## MECR, Enoyl-[acyl-carrier-protein] reductase, mitochondrial, Sus scrofa

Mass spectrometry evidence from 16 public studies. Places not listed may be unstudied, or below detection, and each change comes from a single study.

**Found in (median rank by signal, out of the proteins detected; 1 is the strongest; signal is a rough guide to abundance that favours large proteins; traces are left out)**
* pancreatic ductal organoids  #270 of 8300 (1 study)
* pancreas  #1100 of 6500 (2 studies, 490 to 1600)
* heart left ventricle  #800 of 2400 (2 studies, 720 to 880)
* granulosa cells  #1000 of 3700 (2 studies, 880 to 1100)
* longissimus dorsi muscle  #1200 of 5100 (1 study)
* sperm  #620 of 1300 (1 study)
* airway leukocytes  #1100 of 2400 (1 study)
* caudate nucleus  #1600 of 5100 (1 study)
* anterior pituitary cells  #2000 of 6400 (1 study)
* liver  #1100 of 1900 (1 study)
* cerebral cortex  #1800 of 4600 (1 study)
* heart  #1400 of 2400 (1 study)
* skeletal muscle  #2000 of 3000 (1 study)
* lung  #3900 of 6100 (1 study)

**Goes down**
* 6 months vs 0 months old, small-body Lijiang pigs [longissimus dorsi muscle of small-body Lijiang pigs]: 2× (n=3)
* Duchenne muscular dystrophy model (DMD exon 52 deletion) vs wild type [skeletal muscle (tibialis cranialis) of 3.5-month-old pigs]: 1.7× (n=3)